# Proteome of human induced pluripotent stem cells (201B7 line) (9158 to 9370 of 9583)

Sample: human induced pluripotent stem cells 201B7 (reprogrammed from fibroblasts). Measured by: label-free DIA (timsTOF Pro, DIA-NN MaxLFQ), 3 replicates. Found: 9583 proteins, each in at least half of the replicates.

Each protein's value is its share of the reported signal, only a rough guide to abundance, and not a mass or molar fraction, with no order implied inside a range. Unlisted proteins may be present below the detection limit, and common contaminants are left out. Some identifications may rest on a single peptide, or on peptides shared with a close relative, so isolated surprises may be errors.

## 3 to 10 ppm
• A4GALT [Q9NPC4]
• ACTL8 [Q9H568]
• AEN [Q8WTP8]
• AMIGO3 [Q86WK7]
• APEX2 [Q9UBZ4]
• AREL1 [O15033]
• ARSD [P51689]
• ATP8B2 [P98198]
• BLOC1S6 [Q9UL45]
• C1orf94 [Q6P1W5]
• C2orf68 [Q2NKX9]
• CA5B [Q9Y2D0]
• CACNA2D1 [P54289]
• CCNI [Q14094]
• CD40 [P25942]
• CDH6 [P55285]
• CGREF1 [Q99674]
• CLMP [Q9H6B4]
• CNTRL [Q7Z7A1]
• CREB3L4 [Q8TEY5]
• DENND5B [Q6ZUT9]
• DEPDC1 [Q5TB30]
• DEPTOR [Q8TB45]
• DNHD1 [Q96M86]
• EFS [O43281]
• ELOVL6 [Q9H5J4]
• ENDOD1 [O94919]
• ENTPD2 [Q9Y5L3]
• FLRT3 [Q9NZU0]
• FST [P19883]
• GNAL [P38405]
• GRHL1 [Q9NZI5]
• HACD1 [B0YJ81]
• HDAC5 [Q9UQL6]
• HPN [P05981]
• HTR7 [P34969]
• IRS4 [O14654]
• JHY [Q6NUN7]
• KATNAL1 [Q9BW62]
• KCNMA1 [Q12791]
• KLHDC10 [Q6PID8]
• KLHL9 [Q9P2J3]
• LDLRAD4 [O15165]
• LEPROTL1 [O95214]
• LYRM1 [O43325]
• MBOAT2 [Q6ZWT7]
• MCOLN1 [Q9GZU1]
• MFSD9 [Q8NBP5]
• MREG [Q8N565]
• MRPL43 [Q8N983]
• MT1F [P04733]
• NDFIP2 [Q9NV92]
• NEFL [P07196]
• NIPA2 [Q8N8Q9]
• NSUN3 [Q9H649]
• NTM [Q9P121]
• NUTM1 [Q86Y26]
• OPCML [Q14982]
• PCDH11X [Q9BZA7]
• PCDH7 [O60245]
• PDE3A [Q14432]
• PLPP5 [Q8NEB5]
• POM121 [Q96HA1]
• POU3F4 [P49335]
• PPP1R26 [Q5T8A7]
• PSD3 [Q9NYI0]
• PTPRD [P23468]
• PVR [P15151]
• RANBP3 [Q9H6Z4]
• RASL12 [Q9NYN1]
• RPS6KA5 [O75582]
• RUFY4 [Q6ZNE9]
• RYK [P34925]
• SEC14L1 [Q92503]
• SH3PXD2A [Q5TCZ1]
• SIVA1 [O15304]
• SLC35A3 [Q9Y2D2]
• SMARCB1 [Q12824]
• SNX16 [P57768]
• SORCS2 [Q96PQ0]
• SPATA24 [Q86W54]
• SRGAP3 [O43295]
• TDRD7 [Q8NHU6]
• TGDS [O95455]
• THEM4 [Q5T1C6]
• TMCC3 [Q9ULS5]
• TNRC18 [O15417]
• TRAK1 [Q9UPV9]
• TRANK1 [O15050]
• TRIM62 [Q9BVG3]
• TULP1 [O00294]
• TUSC1 [Q2TAM9]
• UBE2Q2 [Q8WVN8]
• USH2A [O75445]
• VWA2 [Q5GFL6]
• WIPF3 [A6NGB9]
• ZBTB25 [P24278]
• ZDHHC9 [Q9Y397]
• ZNF273 [Q14593]
• ZNF587 [Q96SQ5]
• ZNF707 [Q96C28]
• ZNF71 [Q9NQZ8]
• ZNF76 [P36508]
• ZNF788P [Q6ZQV5]
• ZNF829 [Q3KNS6]
• ZSWIM7 [Q19AV6]

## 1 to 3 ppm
• ABCA1 [O95477]
• ABHD6 [Q9BV23]
• ACP5 [P13686]
• ADAM22 [Q9P0K1]
• ADIPOR1 [Q96A54]
• ADIPOR2 [Q86V24]
• ADRA2A [P08913]
• ANAPC11 [Q9NYG5]
• ARHGEF39 [Q8N4T4]
• ARMH2 [H3BNL8]
• ATP6V0A4 [Q9HBG4]
• ATP8A2 [Q9NTI2]
• B4GALNT4 [Q76KP1]
• C22orf39 [Q6P5X5]
• CCDC81 [Q6ZN84]
• CCNF [P41002]
• CDIP1 [Q9H305]
• CEP126 [Q9P2H0]
• COQ4 [Q9Y3A0]
• CRAMP1 [Q96RY5]
• CRYL1 [Q9Y2S2]
• CSPP1 [Q1MSJ5]
• CUL9 [Q8IWT3]
• DIPK1A [Q5T7M9]
• DUS4L [O95620]
• EBAG9 [O00559]
• ELAPOR2 [A8MWY0]
• EVI5 [O60447]
• GALNT6 [Q8NCL4]
• GLCE [O94923]
• GRB14 [Q14449]
• GREB1 [Q4ZG55]
• GRIN1 [Q05586]
• HDAC10 [Q969S8]
• HEMK1 [Q9Y5R4]
• HERPUD1 [Q15011]
• HILPDA [Q9Y5L2]
• HJURP [Q8NCD3]
• INTS14 [Q96SY0]
• ITM2A [O43736]
• JMJD4 [Q9H9V9]
• JSRP1 [Q96MG2]
• KCND1 [Q9NSA2]
• KLC1 [Q07866]
• LMOD1 [P29536]
• LRFN3 [Q9BTN0]
• MAN1C1 [Q9NR34]
• MAPK8IP1 [Q9UQF2]
• MAST2 [Q6P0Q8]
• MET [P08581]
• METTL6 [Q8TCB7]
• MMACHC [Q9Y4U1]
• MMP11 [P24347]
• MPPED2 [Q15777]
• NAA60 [Q9H7X0]
• NAAA [Q02083]
• NEBL [O76041]
• NEK2 [P51955]
• NMI [Q13287]
• NRCAM [Q92823]
• OXSM [Q9NWU1]
• PCOLCE2 [Q9UKZ9]
• PIGQ [Q9BRB3]
• PKHD1 [P08F94]
• PLA2G12A [Q9BZM1]
• PLCD3 [Q8N3E9]
• PPP1R16B [Q96T49]
• PPRC1 [Q5VV67]
• PSTPIP2 [Q9H939]
• PTGS1 [P23219]
• PTX3 [P26022]
• QPCT [Q16769]
• RGMA [Q96B86]
• RNF135 [Q8IUD6]
• RNF146 [Q9NTX7]
• SCRIB [C0HLS1]
• SLC15A3 [Q8IY34]
• SLC16A9 [Q7RTY1]
• SLC1A3 [P43003]
• SLC25A28 [Q96A46]
• SLC26A11 [Q86WA9]
• SLC46A1 [Q96NT5]
• SP110 [Q9HB58]
• SPTA1 [P02549]
• SULF2 [Q8IWU5]
• TCEAL1 [Q15170]
• TMEM125 [Q96AQ2]
• TMEM260 [Q9NX78]
• TMEM39B [Q9GZU3]
• TNIP2 [Q8NFZ5]
• TPK1 [Q9H3S4]
• TRAIP [Q9BWF2]
• UCP2 [P55851]
• USP27X [A6NNY8]
• USP31 [Q70CQ4]
• VCAM1 [P19320]
• YJU2B [P13994]
• ZC3H12A [Q5D1E8]
• ZNF226 [Q9NYT6]
• ZNF395 [Q9H8N7]
• ZNF41 [P51814]
• ZNF506 [Q5JVG8]
• ZNF518B [Q9C0D4]
• ZNF573 [Q86YE8]
• ZNF618 [Q5T7W0]
• ZNF675 [Q8TD23]
• ZNF92 [Q03936]